## Plekhd1 (Pleckstrin homology domain-containing family D member 1), Mus musculus

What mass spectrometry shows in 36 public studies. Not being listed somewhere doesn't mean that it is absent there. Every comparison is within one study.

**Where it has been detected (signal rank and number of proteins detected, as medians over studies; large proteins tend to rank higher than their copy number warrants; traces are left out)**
Purkinje cells | rank 1000 of 2600 (1 study)
kidney tubules | rank 1700 of 6600 (1 study)
cerebellum | rank 1600 of 5500 (9 studies, middle half 1100 to 2500)
peripheral nerve | rank 1500 of 2900 (1 study)
midbrain | rank 2000 of 5100 (1 study)
sciatic nerve | rank 2600 of 6400 (5 studies, 1600 to 4800)
tendon | rank 1600 of 2300 (1 study)
brain | rank 2800 of 6900 (7 studies, 2400 to 3100)
ovary | rank 3100 of 7900 (1 study)
dorsal root ganglion | rank 3400 of 8800 (2 studies, 3300 to 3400)
striatum | rank 3100 of 5800 (2 studies, 2700 to 3500)
kidney | rank 4200 of 11000 (1 study)
mini-oocytes | rank 3800 of 6000 (1 study)
neural retina | rank 3600 of 5300 (1 study)
liver | rank 5400 of 11000 (1 study)
retina | rank 4600 of 7500 (2 studies, 3800 to 5400)
thalamus | rank 5300 of 8800 (1 study)
hippocampus | rank 5500 of 8400 (1 study)
cerebral cortex | rank 6000 of 8600 (1 study)

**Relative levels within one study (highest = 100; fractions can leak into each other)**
cerebellum 100, cerebral cortex 9
brain 100, kidney 54, liver 32
sciatic nerve 100, dorsal root ganglion 63, dorsal spinal cord 42
cerebellum 100, tectum 15, striatum 12, olfactory bulb 8, down to septum 6

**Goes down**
cyclopiazonic acid (36 h) vs untreated, in cranial motor neurons induced from mouse embryonic stem cells: 1.4× (n=2)
spared nerve injury vs sham surgery, 14 days after, in sciatic nerve of 4-week-old male mice: 2.7× (n=6)

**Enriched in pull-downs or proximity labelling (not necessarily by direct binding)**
Advillin-Cre TurboID vs Cre-negative control, both given biotin water, in streptavidin pull-downs from L3-L5 dorsal root ganglia of adult mice fed biotin water: quantified only in TurboID neurons (n=8)

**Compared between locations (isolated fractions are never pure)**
cerebellum vs hippocampus, males, in Mus musculus synaptic membranes: quantified only in cerebellum male (n=4)
cerebellum vs frontal cortex, in Mus musculus: 13× higher (n=8)
kidney vs brain, in Mus musculus: 1.9× lower (n=2)
liver vs brain, in Mus musculus: 3.2× lower (n=2)